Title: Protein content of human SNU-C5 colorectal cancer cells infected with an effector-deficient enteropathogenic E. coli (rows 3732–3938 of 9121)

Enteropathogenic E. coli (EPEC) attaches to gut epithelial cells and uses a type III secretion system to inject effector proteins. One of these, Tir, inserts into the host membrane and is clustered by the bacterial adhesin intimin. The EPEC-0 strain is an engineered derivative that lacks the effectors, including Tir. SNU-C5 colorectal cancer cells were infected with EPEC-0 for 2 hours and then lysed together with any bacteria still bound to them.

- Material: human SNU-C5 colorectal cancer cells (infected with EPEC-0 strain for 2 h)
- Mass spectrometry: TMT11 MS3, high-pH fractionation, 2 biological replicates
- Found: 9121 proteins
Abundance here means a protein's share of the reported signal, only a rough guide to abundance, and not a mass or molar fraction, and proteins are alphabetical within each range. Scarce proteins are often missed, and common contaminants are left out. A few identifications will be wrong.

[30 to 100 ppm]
{"Gene name": "ABI1", "Protein": "Abl interactor 1", "Matched species": "Homo sapiens"}
{"Gene name": "ACADS", "Protein": "Short-chain specific acyl-CoA dehydrogenase, mitochondrial", "Matched species": "Homo sapiens"}
{"Gene name": "AGPAT3", "Protein": "1-acyl-sn-glycerol-3-phosphate acyltransferase gamma", "Matched species": "Homo sapiens"}
{"Gene name": "ANAPC2", "Protein": "Anaphase-promoting complex subunit 2", "Matched species": "Homo sapiens"}
{"Gene name": "ANKLE2", "Protein": "Ankyrin repeat and LEM domain-containing protein 2", "Matched species": "Homo sapiens"}
{"Gene name": "APBB2", "Protein": "Amyloid beta precursor protein binding family B member 2", "Matched species": "Homo sapiens"}
{"Gene name": "APC", "Protein": "Adenomatous polyposis coli protein", "Matched species": "Homo sapiens"}
{"Gene name": "ARHGEF11", "Protein": "Rho guanine nucleotide exchange factor 11", "Matched species": "Homo sapiens"}
{"Gene name": "ARL6IP1", "Protein": "ADP-ribosylation factor-like protein 6-interacting protein 1", "Matched species": "Homo sapiens"}
{"Gene name": "ASCC2", "Protein": "Activating signal cointegrator 1 complex subunit 2", "Matched species": "Homo sapiens"}
{"Gene name": "asnS", "Protein": "Asparagine--tRNA ligase", "Matched species": "Escherichia coli"}
{"Gene name": "aspA", "Protein": "Aspartate ammonia-lyase", "Matched species": "Escherichia coli"}
{"Gene name": "ATP11C", "Protein": "Phospholipid-transporting ATPase IG", "Matched species": "Homo sapiens"}
{"Gene name": "ATRIP", "Protein": "ATR-interacting protein", "Matched species": "Homo sapiens"}
{"Gene name": "BABAM2", "Protein": "BRISC and BRCA1-A complex member 2", "Matched species": "Homo sapiens"}
{"Gene name": "BACC1", "Protein": "BPTF-associated chromatin complex component 1", "Matched species": "Homo sapiens"}
{"Gene name": "BAG1", "Protein": "BAG family molecular chaperone regulator 1", "Matched species": "Homo sapiens"}
{"Gene name": "BAG4", "Protein": "BAG family molecular chaperone regulator 4", "Matched species": "Homo sapiens"}
{"Gene name": "BCKDHA", "Protein": "2-oxoisovalerate dehydrogenase subunit alpha, mitochondrial", "Matched species": "Homo sapiens"}
{"Gene name": "bcp", "Protein": "Peroxiredoxin Bcp", "Matched species": "Escherichia coli"}
{"Gene name": "BUB1", "Protein": "Mitotic checkpoint serine/threonine-protein kinase BUB1", "Matched species": "Homo sapiens"}
{"Gene name": "C11orf54", "Protein": "Ester hydrolase C11orf54", "Matched species": "Homo sapiens"}
{"Gene name": "C11orf98", "Protein": "Uncharacterized protein C11orf98", "Matched species": "Homo sapiens"}
{"Gene name": "C12orf57", "Protein": "Protein C10", "Matched species": "Homo sapiens"}
{"Gene name": "C2orf49", "Protein": "Ashwin", "Matched species": "Homo sapiens"}
{"Gene name": "C8orf82", "Protein": "UPF0598 protein C8orf82", "Matched species": "Homo sapiens"}
{"Gene name": "CA13", "Protein": "Carbonic anhydrase 13", "Matched species": "Homo sapiens"}
{"Gene name": "CAAP1", "Protein": "Caspase activity and apoptosis inhibitor 1", "Matched species": "Homo sapiens"}
{"Gene name": "CAMSAP1", "Protein": "Calmodulin-regulated spectrin-associated protein 1", "Matched species": "Homo sapiens"}
{"Gene name": "CCDC51", "Protein": "Mitochondrial potassium channel", "Matched species": "Homo sapiens"}
{"Gene name": "CDCA7L", "Protein": "Cell division cycle-associated 7-like protein", "Matched species": "Homo sapiens"}
{"Gene name": "CHM", "Protein": "Rab proteins geranylgeranyltransferase component A 1", "Matched species": "Homo sapiens"}
{"Gene name": "CMC2", "Protein": "COX assembly mitochondrial protein 2 homolog", "Matched species": "Homo sapiens"}
{"Gene name": "CNNM4", "Protein": "Metal transporter CNNM4", "Matched species": "Homo sapiens"}
{"Gene name": "COMMD10", "Protein": "COMM domain-containing protein 10", "Matched species": "Homo sapiens"}
{"Gene name": "COMMD6", "Protein": "COMM domain-containing protein 6", "Matched species": "Homo sapiens"}
{"Gene name": "COPS7A", "Protein": "COP9 signalosome complex subunit 7a", "Matched species": "Homo sapiens"}
{"Gene name": "CRELD1", "Protein": "Protein disulfide isomerase CRELD1", "Matched species": "Homo sapiens"}
{"Gene name": "crr", "Protein": "PTS system glucose-specific EIIA component", "Matched species": "Escherichia coli"}
{"Gene name": "CRTAP", "Protein": "Cartilage-associated protein", "Matched species": "Homo sapiens"}
{"Gene name": "CRYBG3", "Protein": "Very large A-kinase anchor protein", "Matched species": "Homo sapiens"}
{"Gene name": "cspC", "Protein": "Cold shock-like protein CspC", "Matched species": "Escherichia coli"}
{"Gene name": "cspE", "Protein": "Cold shock-like protein CspE", "Matched species": "Escherichia coli"}
{"Gene name": "CTSZ", "Protein": "Cathepsin Z", "Matched species": "Homo sapiens"}
{"Gene name": "CXCL8", "Protein": "Interleukin-8", "Matched species": "Homo sapiens"}
{"Gene name": "CYFIP2", "Protein": "Cytoplasmic FMR1-interacting protein 2", "Matched species": "Homo sapiens"}
{"Gene name": "DDRGK1", "Protein": "DDRGK domain-containing protein 1", "Matched species": "Homo sapiens"}
{"Gene name": "DIABLO", "Protein": "Diablo IAP-binding mitochondrial protein", "Matched species": "Homo sapiens"}
{"Gene name": "DNAJC17", "Protein": "DnaJ homolog subfamily C member 17", "Matched species": "Homo sapiens"}
{"Gene name": "DPY19L1", "Protein": "Protein C-mannosyl-transferase DPY19L1", "Matched species": "Homo sapiens"}
{"Gene name": "DSCC1", "Protein": "Sister chromatid cohesion protein DCC1", "Matched species": "Homo sapiens"}
{"Gene name": "DTD1", "Protein": "D-aminoacyl-tRNA deacylase 1", "Matched species": "Homo sapiens"}
{"Gene name": "DTL", "Protein": "Denticleless protein homolog", "Matched species": "Homo sapiens"}
{"Gene name": "DUSP23", "Protein": "Dual specificity protein phosphatase 23", "Matched species": "Homo sapiens"}
{"Gene name": "ELL", "Protein": "RNA polymerase II elongation factor ELL", "Matched species": "Homo sapiens"}
{"Gene name": "EML3", "Protein": "Echinoderm microtubule-associated protein-like 3", "Matched species": "Homo sapiens"}
{"Gene name": "EPB41", "Protein": "Protein 4.1", "Matched species": "Homo sapiens"}
{"Gene name": "EREG", "Protein": "Proepiregulin", "Matched species": "Homo sapiens"}
{"Gene name": "ERG28", "Protein": "Ergosterol biosynthetic protein 28 homolog", "Matched species": "Homo sapiens"}
{"Gene name": "ERICH5", "Protein": "Glutamate-rich protein 5", "Matched species": "Homo sapiens"}
{"Gene name": "ettA", "Protein": "Energy-dependent translational throttle protein EttA", "Matched species": "Escherichia coli"}
{"Gene name": "FAM76B", "Protein": "Protein FAM76B", "Matched species": "Homo sapiens"}
{"Gene name": "FARP2", "Protein": "FERM, ARHGEF and pleckstrin domain-containing protein 2", "Matched species": "Homo sapiens"}
{"Gene name": "FBXO4", "Protein": "F-box only protein 4", "Matched species": "Homo sapiens"}
{"Gene name": "FDFT1", "Protein": "Squalene synthase", "Matched species": "Homo sapiens"}
{"Gene name": "FDX1", "Protein": "Adrenodoxin, mitochondrial", "Matched species": "Homo sapiens"}
{"Gene name": "FGFR1OP2", "Protein": "FGFR1 oncogene partner 2", "Matched species": "Homo sapiens"}
{"Gene name": "FHL3", "Protein": "Four and a half LIM domains protein 3", "Matched species": "Homo sapiens"}
{"Gene name": "FKBP1A", "Protein": "Peptidyl-prolyl cis-trans isomerase FKBP1A", "Matched species": "Homo sapiens"}
{"Gene name": "FMNL2", "Protein": "Formin-like protein 2", "Matched species": "Homo sapiens"}
{"Gene name": "GINS1", "Protein": "DNA replication complex GINS protein PSF1", "Matched species": "Homo sapiens"}
{"Gene name": "glpT", "Protein": "Glycerol-3-phosphate transporter", "Matched species": "Escherichia coli"}
{"Gene name": "GLUL", "Protein": "Glutamine synthetase", "Matched species": "Homo sapiens"}
{"Gene name": "GNB1L", "Protein": "Guanine nucleotide-binding protein subunit beta-like protein 1", "Matched species": "Homo sapiens"}
{"Gene name": "GOLPH3L", "Protein": "Golgi phosphoprotein 3-like", "Matched species": "Homo sapiens"}
{"Gene name": "GPAT3", "Protein": "Glycerol-3-phosphate acyltransferase 3", "Matched species": "Homo sapiens"}
{"Gene name": "GPT2", "Protein": "Alanine aminotransferase 2", "Matched species": "Homo sapiens"}
{"Gene name": "GPX8", "Protein": "Probable glutathione peroxidase 8", "Matched species": "Homo sapiens"}
{"Gene name": "GTF2H2", "Protein": "General transcription factor IIH subunit 2", "Matched species": "Homo sapiens"}
{"Gene name": "HAX1", "Protein": "HCLS1-associated protein X-1", "Matched species": "Homo sapiens"}
{"Gene name": "HDHD3", "Protein": "Haloacid dehalogenase-like hydrolase domain-containing protein 3", "Matched species": "Homo sapiens"}
{"Gene name": "HYPK", "Protein": "Huntingtin-interacting protein K", "Matched species": "Homo sapiens"}
{"Gene name": "IBA57", "Protein": "Iron-sulfur cluster assembly factor IBA57, mitochondrial", "Matched species": "Homo sapiens"}
{"Gene name": "infC", "Protein": "Translation initiation factor IF-3", "Matched species": "Escherichia coli"}
{"Gene name": "INTS7", "Protein": "Integrator complex subunit 7", "Matched species": "Homo sapiens"}
{"Gene name": "IRF2BPL", "Protein": "Probable E3 ubiquitin-protein ligase IRF2BPL", "Matched species": "Homo sapiens"}
{"Gene name": "ITM2B", "Protein": "Integral membrane protein 2B", "Matched species": "Homo sapiens"}
{"Gene name": "kdsA", "Protein": "2-dehydro-3-deoxyphosphooctonate aldolase", "Matched species": "Escherichia coli"}
{"Gene name": "KEAP1", "Protein": "Kelch-like ECH-associated protein 1", "Matched species": "Homo sapiens"}
{"Gene name": "LIAT1", "Protein": "Protein LIAT1", "Matched species": "Homo sapiens"}
{"Gene name": "LMBRD2", "Protein": "G-protein coupled receptor-associated protein LMBRD2", "Matched species": "Homo sapiens"}
{"Gene name": "LMCD1", "Protein": "LIM and cysteine-rich domains protein 1", "Matched species": "Homo sapiens"}
{"Gene name": "LSM7", "Protein": "U6 snRNA-associated Sm-like protein LSm7", "Matched species": "Homo sapiens"}
{"Gene name": "LTBR", "Protein": "Tumor necrosis factor receptor superfamily member 3", "Matched species": "Homo sapiens"}
{"Gene name": "MACROH2A2", "Protein": "Core histone macro-H2A.2", "Matched species": "Homo sapiens"}
{"Gene name": "MAP3K20", "Protein": "Mitogen-activated protein kinase kinase kinase 20", "Matched species": "Homo sapiens"}
{"Gene name": "MAP3K4", "Protein": "Mitogen-activated protein kinase kinase kinase 4", "Matched species": "Homo sapiens"}
{"Gene name": "MAPK9", "Protein": "Mitogen-activated protein kinase 9", "Matched species": "Homo sapiens"}
{"Gene name": "MARK2", "Protein": "Serine/threonine-protein kinase MARK2", "Matched species": "Homo sapiens"}
{"Gene name": "MBOAT7", "Protein": "Membrane-bound acylglycerophosphatidylinositol O-acyltransferase MBOAT7", "Matched species": "Homo sapiens"}
{"Gene name": "MCU", "Protein": "Calcium uniporter protein, mitochondrial", "Matched species": "Homo sapiens"}
{"Gene name": "MED8", "Protein": "Mediator of RNA polymerase II transcription subunit 8", "Matched species": "Homo sapiens"}
{"Gene name": "metK", "Protein": "S-adenosylmethionine synthase", "Matched species": "Escherichia coli"}
{"Gene name": "MFN1", "Protein": "Mitofusin-1", "Matched species": "Homo sapiens"}
{"Gene name": "MGST3", "Protein": "Glutathione S-transferase 3, mitochondrial", "Matched species": "Homo sapiens"}
{"Gene name": "MICALL2", "Protein": "MICAL-like protein 2", "Matched species": "Homo sapiens"}
{"Gene name": "MIF", "Protein": "Macrophage migration inhibitory factor", "Matched species": "Homo sapiens"}
{"Gene name": "MIF4GD", "Protein": "MIF4G domain-containing protein", "Matched species": "Homo sapiens"}
{"Gene name": "minD", "Protein": "Septum site-determining protein MinD", "Matched species": "Escherichia coli"}
{"Gene name": "MIS12", "Protein": "Protein MIS12 homolog", "Matched species": "Homo sapiens"}
{"Gene name": "MPI", "Protein": "Mannose-6-phosphate isomerase", "Matched species": "Homo sapiens"}
{"Gene name": "MRM3", "Protein": "rRNA methyltransferase 3, mitochondrial", "Matched species": "Homo sapiens"}
{"Gene name": "MRPL22", "Protein": "Large ribosomal subunit protein uL22m", "Matched species": "Homo sapiens"}
{"Gene name": "MRPS11", "Protein": "Small ribosomal subunit protein uS11m", "Matched species": "Homo sapiens"}
{"Gene name": "MTR", "Protein": "Methionine synthase", "Matched species": "Homo sapiens"}
{"Gene name": "MTRR", "Protein": "Methionine synthase reductase", "Matched species": "Homo sapiens"}
{"Gene name": "MTX3", "Protein": "Metaxin-3", "Matched species": "Homo sapiens"}
{"Gene name": "MYO5A", "Protein": "Unconventional myosin-Va", "Matched species": "Homo sapiens"}
{"Gene name": "NCK1", "Protein": "SH2/SH3 adapter protein NCK1", "Matched species": "Homo sapiens"}
{"Gene name": "NDUFB7", "Protein": "NADH dehydrogenase [ubiquinone] 1 beta subcomplex subunit 7", "Matched species": "Homo sapiens"}
{"Gene name": "NFYB", "Protein": "Nuclear transcription factor Y subunit beta", "Matched species": "Homo sapiens"}
{"Gene name": "NHSL3", "Protein": "NHS-like protein 3", "Matched species": "Homo sapiens"}
{"Gene name": "NIPSNAP3A", "Protein": "Protein NipSnap homolog 3A", "Matched species": "Homo sapiens"}
{"Gene name": "NVL", "Protein": "Nuclear valosin-containing protein-like", "Matched species": "Homo sapiens"}
{"Gene name": "ompX", "Protein": "Outer membrane protein X", "Matched species": "Escherichia coli"}
{"Gene name": "PARD3", "Protein": "Partitioning defective 3 homolog", "Matched species": "Homo sapiens"}
{"Gene name": "PARP9", "Protein": "Protein mono-ADP-ribosyltransferase PARP9", "Matched species": "Homo sapiens"}
{"Gene name": "PCF11", "Protein": "Pre-mRNA cleavage complex 2 protein Pcf11", "Matched species": "Homo sapiens"}
{"Gene name": "PCLAF", "Protein": "PCNA-associated factor", "Matched species": "Homo sapiens"}
{"Gene name": "PDRG1", "Protein": "p53 and DNA damage-regulated protein 1", "Matched species": "Homo sapiens"}
{"Gene name": "pepN", "Protein": "Aminopeptidase N", "Matched species": "Escherichia coli"}
{"Gene name": "PEX5", "Protein": "Peroxisomal targeting signal 1 receptor", "Matched species": "Homo sapiens"}
{"Gene name": "pgm", "Protein": "Phosphoglucomutase", "Matched species": "Escherichia coli"}
{"Gene name": "PNISR", "Protein": "Arginine/serine-rich protein PNISR", "Matched species": "Homo sapiens"}
{"Gene name": "POLR2C", "Protein": "DNA-directed RNA polymerase II subunit RPB3", "Matched species": "Homo sapiens"}
{"Gene name": "POU2F1", "Protein": "POU domain, class 2, transcription factor 1", "Matched species": "Homo sapiens"}
{"Gene name": "PPP1CA", "Protein": "Serine/threonine-protein phosphatase PP1-alpha catalytic subunit", "Matched species": "Homo sapiens"}
{"Gene name": "prlC", "Protein": "Oligopeptidase A", "Matched species": "Escherichia coli"}
{"Gene name": "PTK6", "Protein": "Protein-tyrosine kinase 6", "Matched species": "Homo sapiens"}
{"Gene name": "purB", "Protein": "Adenylosuccinate lyase", "Matched species": "Escherichia coli"}
{"Gene name": "RAB23", "Protein": "Ras-related protein Rab-23", "Matched species": "Homo sapiens"}
{"Gene name": "RABEP2", "Protein": "Rab GTPase-binding effector protein 2", "Matched species": "Homo sapiens"}
{"Gene name": "RABL2B", "Protein": "Rab-like protein 2B", "Matched species": "Homo sapiens"}
{"Gene name": "RAC2", "Protein": "Ras-related C3 botulinum toxin substrate 2", "Matched species": "Homo sapiens"}
{"Gene name": "RBM3", "Protein": "RNA-binding protein 3", "Matched species": "Homo sapiens"}
{"Gene name": "RDH14", "Protein": "Retinol dehydrogenase 14", "Matched species": "Homo sapiens"}
{"Gene name": "RINT1", "Protein": "RAD50-interacting protein 1", "Matched species": "Homo sapiens"}
{"Gene name": "RNF113A", "Protein": "E3 ubiquitin-protein ligase RNF113A", "Matched species": "Homo sapiens"}
{"Gene name": "RP2", "Protein": "Protein XRP2", "Matched species": "Homo sapiens"}
{"Gene name": "rplM", "Protein": "Large ribosomal subunit protein uL13", "Matched species": "Escherichia coli"}
{"Gene name": "rplQ", "Protein": "Large ribosomal subunit protein bL17", "Matched species": "Escherichia coli"}
{"Gene name": "rpmB", "Protein": "Large ribosomal subunit protein bL28", "Matched species": "Escherichia coli"}
{"Gene name": "RPP30", "Protein": "Ribonuclease P protein subunit p30", "Matched species": "Homo sapiens"}
{"Gene name": "RPS29", "Protein": "Small ribosomal subunit protein uS14", "Matched species": "Homo sapiens"}
{"Gene name": "RPS6KB1", "Protein": "Ribosomal protein S6 kinase beta-1", "Matched species": "Homo sapiens"}
{"Gene name": "rpsL", "Protein": "Small ribosomal subunit protein uS12", "Matched species": "Escherichia coli"}
{"Gene name": "rpsM", "Protein": "Small ribosomal subunit protein uS13", "Matched species": "Escherichia coli"}
{"Gene name": "RSRC1", "Protein": "Serine/Arginine-related protein 53", "Matched species": "Homo sapiens"}
{"Gene name": "RUNX1", "Protein": "Runt-related transcription factor 1", "Matched species": "Homo sapiens"}
{"Gene name": "SCAF1", "Protein": "Splicing factor, arginine/serine-rich 19", "Matched species": "Homo sapiens"}
{"Gene name": "secA", "Protein": "Protein translocase subunit SecA", "Matched species": "Escherichia coli"}
{"Gene name": "SGPP1", "Protein": "Sphingosine-1-phosphate phosphatase 1", "Matched species": "Homo sapiens"}
{"Gene name": "SH3PXD2B", "Protein": "SH3 and PX domain-containing protein 2B", "Matched species": "Homo sapiens"}
{"Gene name": "SMARCB1", "Protein": "SWI/SNF-related matrix-associated actin-dependent regulator of chromatin subfamily B member 1", "Matched species": "Homo sapiens"}
{"Gene name": "SMG9", "Protein": "Nonsense-mediated mRNA decay factor SMG9", "Matched species": "Homo sapiens"}
{"Gene name": "SMYD3", "Protein": "Histone-lysine N-methyltransferase SMYD3", "Matched species": "Homo sapiens"}
{"Gene name": "SNAPIN", "Protein": "SNARE-associated protein Snapin", "Matched species": "Homo sapiens"}
{"Gene name": "SNRNP27", "Protein": "U4/U6.U5 small nuclear ribonucleoprotein 27 kDa protein", "Matched species": "Homo sapiens"}
{"Gene name": "SNX17", "Protein": "Sorting nexin-17", "Matched species": "Homo sapiens"}
{"Gene name": "sodA", "Protein": "Superoxide dismutase [Mn]", "Matched species": "Escherichia coli"}
{"Gene name": "SOX9", "Protein": "Transcription factor SOX-9", "Matched species": "Homo sapiens"}
{"Gene name": "SPG7", "Protein": "Mitochondrial inner membrane m-AAA protease component paraplegin", "Matched species": "Homo sapiens"}
{"Gene name": "SRC", "Protein": "Proto-oncogene tyrosine-protein kinase Src", "Matched species": "Homo sapiens"}
{"Gene name": "SSH3", "Protein": "Protein phosphatase Slingshot homolog 3", "Matched species": "Homo sapiens"}
{"Gene name": "ST14", "Protein": "Suppressor of tumorigenicity 14 protein", "Matched species": "Homo sapiens"}
{"Gene name": "STX12", "Protein": "Syntaxin-12", "Matched species": "Homo sapiens"}
{"Gene name": "STX18", "Protein": "Syntaxin-18", "Matched species": "Homo sapiens"}
{"Gene name": "SUMO4", "Protein": "Small ubiquitin-related modifier 4", "Matched species": "Homo sapiens"}
{"Gene name": "TACC2", "Protein": "Transforming acidic coiled-coil-containing protein 2", "Matched species": "Homo sapiens"}
{"Gene name": "TAF4", "Protein": "Transcription initiation factor TFIID subunit 4", "Matched species": "Homo sapiens"}
{"Gene name": "TBC1D8B", "Protein": "TBC1 domain family member 8B", "Matched species": "Homo sapiens"}
{"Gene name": "THNSL1", "Protein": "Threonine synthase-like 1", "Matched species": "Homo sapiens"}
{"Gene name": "THOC6", "Protein": "THO complex subunit 6", "Matched species": "Homo sapiens"}
{"Gene name": "TNFRSF10B", "Protein": "Tumor necrosis factor receptor superfamily member 10B", "Matched species": "Homo sapiens"}
{"Gene name": "TOMM20", "Protein": "Mitochondrial import receptor subunit TOM20 homolog", "Matched species": "Homo sapiens"}
{"Gene name": "TOR4A", "Protein": "Torsin-4A", "Matched species": "Homo sapiens"}
{"Gene name": "tpiA", "Protein": "Triosephosphate isomerase", "Matched species": "Escherichia coli"}
{"Gene name": "TRAFD1", "Protein": "TRAF-type zinc finger domain-containing protein 1", "Matched species": "Homo sapiens"}
{"Gene name": "TRAPPC6B", "Protein": "Trafficking protein particle complex subunit 6B", "Matched species": "Homo sapiens"}
{"Gene name": "TRMT11", "Protein": "tRNA (guanine(10)-N(2))-methyltransferase TRMT11", "Matched species": "Homo sapiens"}
{"Gene name": "trpS", "Protein": "Tryptophan--tRNA ligase", "Matched species": "Escherichia coli"}
{"Gene name": "TUBB3", "Protein": "Tubulin beta-3 chain", "Matched species": "Homo sapiens"}
{"Gene name": "UBE2V2", "Protein": "Ubiquitin-conjugating enzyme E2 variant 2", "Matched species": "Homo sapiens"}
{"Gene name": "UBP1", "Protein": "Upstream-binding protein 1", "Matched species": "Homo sapiens"}
{"Gene name": "UBR3", "Protein": "E3 ubiquitin-protein ligase UBR3", "Matched species": "Homo sapiens"}
{"Gene name": "UCK2", "Protein": "Uridine-cytidine kinase 2", "Matched species": "Homo sapiens"}
{"Gene name": "UNC119B", "Protein": "Protein unc-119 homolog B", "Matched species": "Homo sapiens"}
{"Gene name": "USP48", "Protein": "Ubiquitin carboxyl-terminal hydrolase 48", "Matched species": "Homo sapiens"}
{"Gene name": "WDR41", "Protein": "WD repeat-containing protein 41", "Matched species": "Homo sapiens"}
{"Gene name": "WDSUB1", "Protein": "WD repeat, SAM and U-box domain-containing protein 1", "Matched species": "Homo sapiens"}
{"Gene name": "ydgH", "Protein": "Protein YdgH", "Matched species": "Escherichia coli"}
{"Gene name": "yeaD", "Protein": "Putative glucose-6-phosphate 1-epimerase", "Matched species": "Escherichia coli"}
{"Gene name": "yebC", "Protein": "Probable transcriptional regulatory protein YebC", "Matched species": "Escherichia coli"}
{"Gene name": "ZFC3H1", "Protein": "Zinc finger C3H1 domain-containing protein", "Matched species": "Homo sapiens"}
{"Gene name": "ZFP91", "Protein": "E3 ubiquitin-protein ligase ZFP91", "Matched species": "Homo sapiens"}
{"Gene name": "ZNF148", "Protein": "Zinc finger protein 148", "Matched species": "Homo sapiens"}
{"Gene name": "zwf", "Protein": "Glucose-6-phosphate 1-dehydrogenase", "Matched species": "Escherichia coli"}